== TIMP2 – Metalloproteinase inhibitor 2 in Equus caballus ==

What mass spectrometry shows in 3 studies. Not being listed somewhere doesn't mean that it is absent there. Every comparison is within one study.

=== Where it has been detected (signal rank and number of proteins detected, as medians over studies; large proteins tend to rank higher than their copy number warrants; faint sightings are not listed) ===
• superficial digital flexor tendon [no. 560 of 4600 (1 study)]
• common digital extensor tendon [no. 910 of 3800 (1 study)]
• deep digital flexor tendon [no. 920 of 3900 (1 study)]
• articular cartilage [no. 870 of 3000 (1 study)]
• myofibroblasts [no. 1200 of 3200 (1 study)]

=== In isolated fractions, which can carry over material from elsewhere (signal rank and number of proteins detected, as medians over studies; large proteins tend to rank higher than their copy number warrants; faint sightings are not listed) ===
• myofibroblasts, culture medium [no. 65 of 610 (1 study)]
• co-culture, culture medium [no. 82 of 600 (1 study)]

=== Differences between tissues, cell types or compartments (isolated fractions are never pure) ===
• superficial digital flexor tendon vs common digital extensor tendon — Equus caballus — 1.8x higher (n=19)